## PF3D7_1103800 (CCR4-NOT transcription complex subunit 1, putative), Plasmodium falciparum

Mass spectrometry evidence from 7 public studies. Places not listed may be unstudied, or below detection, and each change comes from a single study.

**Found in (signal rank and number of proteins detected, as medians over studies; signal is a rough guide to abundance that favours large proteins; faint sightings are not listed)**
• gametocytes  rank 600 of 4300 (1 study)
• cultured cells  rank 970 of 3800 (2 studies, 960 to 980)
• asexual blood stage (Plasmodium falciparum with Homo sapiens)  rank 1500 of 5900 (1 study)
• stage V gametocytes  rank 1400 of 2300 (1 study)

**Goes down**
• GD1 knockout vs wild type, day 3, in Plasmodium falciparum gametocytes in cultured human red blood cells: 2.2× (n=5)
• GD1 knockout vs wild type, day 5, in Plasmodium falciparum gametocytes in cultured human red blood cells: 4.9× (n=5)

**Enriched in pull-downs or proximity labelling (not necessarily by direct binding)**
• PhIL1-BirA-GFP with biotin vs wild-type 3D7 with biotin, in streptavidin pull-downs from Plasmodium falciparum PfPhIL1-BirA-GFP blood-stage parasites vs streptavidin pull-downs from Plasmodium falciparum 3D7 blood-stage parasites: 2.4× (n=2)
• Md1-TurboID with biotin vs untagged wild type, in streptavidin pull-downs from Plasmodium falciparum NF54 gametocytes: 15× (n=3)
• Md1-TurboID with biotin vs Md1-TurboID without biotin, in streptavidin pull-downs from Plasmodium falciparum NF54 gametocytes: 3.8× (n=3)
• SPM3-BirA*-GFP pull-down vs parental control pull-down, in streptavidin pull-downs from Plasmodium falciparum 3D7-iGP stage III gametocytes grown in human erythrocytes: 2.7× (n=3)